Mus musculus Pleckstrin homology-like domain family A member 2 (Phlda2)

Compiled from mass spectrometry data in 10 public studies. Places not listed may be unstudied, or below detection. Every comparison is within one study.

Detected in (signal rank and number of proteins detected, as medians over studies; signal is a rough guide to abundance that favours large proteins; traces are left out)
- embryo; no. 1900 of 5700 (1 study)
- pancreatic cancer organoids; no. 3200 of 5100 (1 study)
- embryonic stem cells; no. 3500 of 5600 (3 studies, 1800 to 4700)
- kidney tubules; no. 3700 of 6100 (2 studies, 3500 to 4000)

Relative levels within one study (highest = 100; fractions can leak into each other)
- fractions of 4T1 cells: small extracellular vesicles 100, motile vesicles 32, blebbisomes 30, large extracellular vesicles 21

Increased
- mouse E14Tg2a embryonic stem cells | serum/LIF steady state vs 2iL ground state | quantified only in SL steady state (n=3)
- mouse E14Tg2a embryonic stem cells | 2iL to serum/LIF for 7 days vs 2iL | quantified only in SL day 7 (n=3)

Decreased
- cultured Kras-driven mouse cancer cells (PMXS vector control line) | 24 h starvation vs untreated | 1.4x (n=3)

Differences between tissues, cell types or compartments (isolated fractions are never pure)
- extracellular vesicles from mouse 4T1 breast cancer cells | MoVes vs small EVs | 2.7x lower (n=3)